**PSMD9, 26S proteasome non-ATPase regulatory subunit 9 in Canis lupus**

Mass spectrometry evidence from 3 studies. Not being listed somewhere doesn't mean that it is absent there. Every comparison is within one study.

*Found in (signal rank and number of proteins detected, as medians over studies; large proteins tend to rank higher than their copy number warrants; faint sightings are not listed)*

- endothelial colony-forming cells — no. 1800 of 7200 (1 study)
- mammary tumor — no. 1400 of 2000 (1 study)

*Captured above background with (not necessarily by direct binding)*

- streptavidin pull-downs of APEX2 proximity-labelled proteins from MDCK-II cells | Pals1-APEX2-EGFP (0 min) vs NES-APEX2 control | 2.9-fold (n=4)